== RPSA Small ribosomal subunit protein uS2, Sus scrofa [Q4GWZ2] ==

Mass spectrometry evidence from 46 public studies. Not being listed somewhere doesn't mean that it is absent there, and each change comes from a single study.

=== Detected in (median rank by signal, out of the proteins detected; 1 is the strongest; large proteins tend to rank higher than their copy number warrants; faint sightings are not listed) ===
- pancreas  rank 50 of 6500 (2 studies, 49 to 52)
- pancreatic ductal organoids  rank 62 of 8300 (1 study)
- IPEC-J2 cells  rank 37 of 2000 (1 study)
- WSL cells  rank 56 of 3300 (2 studies, 43 to 69)
- IPEC-J2 cells (Sus scrofa with Salmonella enterica)  rank 47 of 2100 (1 study)
- cecum  rank 75 of 3500 (1 study)
- muscle satellite cells  rank 69 of 2700 (1 study)
- monocyte-derived macrophages  rank 23 of 170 (1 study)
- monocyte-derived macrophages (Sus scrofa with Suid alphaherpesvirus 1)  rank 26 of 200 (1 study)
- lung  rank 120 of 4200 (2 studies, 84 to 160)
- stomach fundus  rank 120 of 2400 (1 study)
- monocyte-derived macrophages (Sus scrofa with African swine fever virus)  rank 41 of 270 (1 study)
- airway leukocytes  rank 120 of 2400 (1 study)
- liver  rank 190 of 3700 (2 studies, 54 to 320)
- peripheral blood mononuclear cells  rank 170 of 2800 (1 study)
- stomach pylorus  rank 180 of 3000 (1 study)
- lung  rank 170 of 2800 (2 studies, 84 to 260)
- jejunum  rank 200 of 3500 (1 study)
- longissimus dorsi muscle  rank 250 of 5100 (1 study)
- adenohypophysis  rank 180 of 2600 (1 study)
- mandibular alveolar bone  rank 73 of 400 (1 study)
- maxillary alveolar bone  rank 77 of 430 (1 study)
- lung upper lobe  rank 210 of 2900 (1 study)
- lung lower lobe  rank 220 of 3200 (1 study)
- ileum  rank 220 of 3300 (1 study)
- endometrium  rank 290 of 5100 (1 study)
- proximal colon  rank 260 of 3500 (1 study)
- jejunum (Sus scrofa domesticus with Porcine epidemic diarrhea virus)  rank 160 of 1300 (1 study)
- skeletal muscle (upper arm)  rank 190 of 1600 (1 study)
- distal colon  rank 290 of 3200 (1 study)
- skeletal muscle (thigh)  rank 210 of 1700 (1 study)
- breast  rank 240 of 2200 (1 study)
- articular cartilage  rank 120 of 520 (1 study)
- artery  rank 260 of 2100 (1 study)
- small intestine submucosa  rank 230 of 1300 (1 study)
- jejunum  rank 250 of 1300 (1 study)
- skeletal muscle  rank 290 of 1800 (4 studies, 200 to 420)
- cerebral cortex  rank 520 of 4600 (1 study)
- oocytes  rank 330 of 1700 (1 study)
- fermented sausage (Sus scrofa with Lactococcus lactis)  rank 360 of 1900 (1 study)
- biceps femoris muscle  rank 250 of 910 (1 study)
- triceps brachii muscle  rank 260 of 950 (1 study)
- duodenum  rank 490 of 3500 (1 study)
- vocal fold  rank 360 of 1600 (1 study)
- caudate nucleus  rank 670 of 5100 (1 study)
- liver  rank 360 of 1500 (1 study)
- heart  rank 420 of 1700 (3 studies, 270 to 590)
- heart left ventricle  rank 540 of 2400 (2 studies, 430 to 640)
- retina  rank 290 of 630 (2 studies, 280 to 300)
- anterior pituitary cells  rank 940 of 6400 (1 study)
- kidney  rank 910 of 3300 (1 study)
- heart  rank 590 of 1400 (1 study)
- granulosa cells  rank 1100 of 3700 (2 studies, 1000 to 1200)
- glomerulus  rank 800 of 1400 (1 study)

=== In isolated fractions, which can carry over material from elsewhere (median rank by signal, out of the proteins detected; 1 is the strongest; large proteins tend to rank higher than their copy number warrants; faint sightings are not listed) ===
- liver, microsomes  rank 65 of 1600 (1 study)
- liver, microsomes  rank 65 of 1000 (2 studies, 29 to 100)
- artery, decellularized extracellular matrix  rank 180 of 2400 (1 study)
- small intestine, extracellular matrix  rank 120 of 700 (1 study)
- stomach, extracellular matrix  rank 110 of 560 (1 study)
- small intestine, decellularized extracellular matrix  rank 170 of 730 (1 study)
- stomach, decellularized extracellular matrix  rank 190 of 660 (1 study)
- kidney, cytosol  rank 420 of 1600 (1 study)

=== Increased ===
- PEDV infection vs uninfected control [jejunum of 7-day-old piglets]: 1.5x (n=7)
- postnatal day 3 vs adult [liver microsomes of Göttingen minipigs]: 1.6x (n=4)
- postnatal day 1 vs adult [liver microsomes of Göttingen minipigs]: 1.7x (n=4)
- gestational day 108 vs adult [liver microsomes of Göttingen minipigs]: 1.6x (n=4)

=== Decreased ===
- 6 months vs 0 months old, large-body Lijiang pigs [longissimus dorsi muscle of large-body Lijiang pigs]: 1.6x (n=3)
- 6 months vs 0 months old, small-body Lijiang pigs [longissimus dorsi muscle of small-body Lijiang pigs]: 1.5x (n=3)

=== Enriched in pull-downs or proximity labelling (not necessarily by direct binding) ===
- CP204L-GFP pull-down vs GFP alone, both infected with ASFV [GFP-trap pull-downs from wild boar lung WSL cells stably expressing GFP or CP204L-GFP]: 2.6x (n=4)